Arabidopsis thaliana At1g08940 (Phosphoglycerate mutase-like protein AT74H) [O04035]

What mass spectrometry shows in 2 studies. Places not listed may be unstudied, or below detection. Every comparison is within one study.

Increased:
• snap33-1 mutant vs wild type, in 12-day-old Arabidopsis thaliana seedlings: 5.1× (n=3)
• carbon starvation vs control with carbon, in atg5 knockout, in Arabidopsis thaliana plants: 1.7× (n=4)
• nitrogen starvation vs control with nitrogen, in atg5 knockout, in Arabidopsis thaliana plants: quantified only in atg5 N starvation (n=4)
• nitrogen starvation vs control with nitrogen, in atg7 knockout, in Arabidopsis thaliana plants: quantified only in atg7 N starvation (n=4)